**Trypanosoma cruzi Dynein light chain roadblock (TCDM_14415)**

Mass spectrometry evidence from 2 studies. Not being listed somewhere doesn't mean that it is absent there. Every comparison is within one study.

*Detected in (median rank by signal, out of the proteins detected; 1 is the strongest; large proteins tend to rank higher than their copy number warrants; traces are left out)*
* cultured cells; no. 2100 of 3500 (2 studies, 2000 to 2200)

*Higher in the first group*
* Trypanosoma cruzi Sylvio X10 metacyclic trypomastigotes purified from culture vs Trypanosoma cruzi Sylvio X10 epimastigotes from axenic culture; metacyclic trypomastigotes vs epimastigotes: 2.2× (n=4)
* Trypanosoma cruzi Sylvio X10 cell culture-derived trypomastigotes from infected H9-C2 cardiomyocyte cultures vs Trypanosoma cruzi Sylvio X10 epimastigotes from axenic culture; cell-derived trypomastigotes vs epimastigotes: 2.1× (n=4)